Proximity partners of truncated L440Rfs versus wild-type TECPR2 in human HEK293T cell membrane fractions

TECPR2 fused to the peroxidase APEX2 was expressed in HEK293T cells either as the full-length protein or as a truncation mimicking the L440Rfs variant that causes hereditary sensory and autonomic neuropathy type 9. Nearby proteins were biotinylated and captured from membrane fractions. This page compares what the truncated bait labels with what the wild-type bait labels.

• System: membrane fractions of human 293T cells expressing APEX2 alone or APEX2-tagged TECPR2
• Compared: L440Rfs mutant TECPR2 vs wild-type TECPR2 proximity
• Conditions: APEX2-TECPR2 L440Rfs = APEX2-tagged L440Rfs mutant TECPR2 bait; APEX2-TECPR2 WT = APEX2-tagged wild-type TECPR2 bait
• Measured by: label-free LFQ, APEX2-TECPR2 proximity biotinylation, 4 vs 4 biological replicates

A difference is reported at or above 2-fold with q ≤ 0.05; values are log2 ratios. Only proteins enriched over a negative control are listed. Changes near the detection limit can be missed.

Of 1784 proteins tested, 7 were higher and 3 lower in “APEX2-TECPR2 L440Rfs” than in “APEX2-TECPR2 WT”.

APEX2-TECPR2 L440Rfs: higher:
• HNRNPUL1 – Heterogeneous nuclear ribonucleoprotein U-like protein 1 [+1.6]
• YLPM1 – YLP motif-containing protein 1 [+1.4]
• FUBP1 – Far upstream element-binding protein 1 [+1.4]
• NUDT21 – Cleavage and polyadenylation specificity factor subunit 5 [+1.4]
• CCAR1 – Cell division cycle and apoptosis regulator protein 1 [+1.3]
• CNOT1 – CCR4-NOT transcription complex subunit 1 [+1.2]
• MATR3 – Matrin-3 [+1.1]

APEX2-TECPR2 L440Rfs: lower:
• TECPR2 – Tectonin beta-propeller repeat-containing protein 2 [-3.1]
• VPS39 – Vam6/Vps39-like protein [-1.1]
• DNAJC13 – DnaJ homolog subfamily C member 13 [-1.1]

Most of the proximity set is shared, and few proteins pass the test for a difference. TECPR2 itself scores lower with the mutant bait, partly because the truncated protein lacks the C-terminal region, so fewer of its peptides can be detected. The HOPS tethering subunit VPS39 and the endosomal co-chaperone DNAJC13 are labelled less by the truncated bait, while several nuclear RNA-processing proteins are labelled more.